# VIT_11s0016g02870, Complex III subunit II, Vitis vinifera

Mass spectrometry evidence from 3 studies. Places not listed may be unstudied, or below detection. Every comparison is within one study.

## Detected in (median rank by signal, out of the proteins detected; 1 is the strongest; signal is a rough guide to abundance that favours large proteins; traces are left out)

  leaf petiole (Vitis vinifera with Grapevine red blotch virus): rank 80 of 4000 (1 study)
  leaf petiole: rank 88 of 3900 (1 study)
  leaf (Vitis vinifera with Grapevine red blotch virus): rank 170 of 3000 (1 study)
  leaf: rank 170 of 2900 (1 study)
  berry skin: rank 110 of 1000 (1 study)
  berry mesocarp: rank 140 of 1400 (1 study)
  berry skin (Vitis vinifera with Vitis berlandieri with Vitis riparia): rank 120 of 1000 (1 study)
  young leaf: rank 190 of 2400 (1 study)
  young leaf (Vitis vinifera with Grapevine red blotch virus): rank 190 of 2400 (1 study)
  berry skin (Vitis vinifera with Vitis labrusca): rank 130 of 820 (1 study)

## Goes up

  post-veraison vs pre-veraison — berry mesocarp of Niagara Rosada grapevine — 1.6x (n=3)